TG 18:2_31:1

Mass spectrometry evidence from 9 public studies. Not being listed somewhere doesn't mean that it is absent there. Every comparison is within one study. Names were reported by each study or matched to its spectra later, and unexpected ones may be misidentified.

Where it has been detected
- blood plasma (Homo sapiens): 3 studies
- blood serum (Homo sapiens): 1 study
- umbilical cord blood plasma (Homo sapiens): 1 study
- MCF-7 cells (Homo sapiens): 1 study
- T-47D cells (Homo sapiens): 1 study
- A549 cells (Homo sapiens): 1 study
- liver (Mus musculus): 1 study

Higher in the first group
- TLR2 ligand (48 h) vs no ligand, both preloaded with acetylated LDL [bone marrow-derived macrophages from male C57BL/6J mice]: 2.7-fold (n=4)
- TLR3 ligand (48 h) vs no ligand, both preloaded with acetylated LDL [bone marrow-derived macrophages from male C57BL/6J mice]: 4-fold (n=4)
- TLR4 ligand (48 h) vs no ligand, both preloaded with acetylated LDL [bone marrow-derived macrophages from male C57BL/6J mice]: 9.5-fold (n=4)
- TLR7 ligand (48 h) vs no ligand, both preloaded with acetylated LDL [bone marrow-derived macrophages from male C57BL/6J mice]: 11-fold (n=4)
- TLR9 ligand (48 h) vs no ligand, both preloaded with acetylated LDL [bone marrow-derived macrophages from male C57BL/6J mice]: 3.8-fold (n=4)
- giredestrant plus palbociclib (7 days) vs DMSO [human MCF-7 breast cancer cells]: 1.9-fold (n=4)